Neurospora crassa Glucose-6-phosphate 1-epimerase (NCU02786) [V5IRA9]

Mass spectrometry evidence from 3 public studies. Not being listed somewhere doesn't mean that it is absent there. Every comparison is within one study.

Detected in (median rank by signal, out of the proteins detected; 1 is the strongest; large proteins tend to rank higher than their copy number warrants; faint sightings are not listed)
conidia; #630 of 3600 (1 study)
cultured cells; #620 of 3200 (2 studies, 490 to 740)
mycelium; #730 of 3600 (1 study)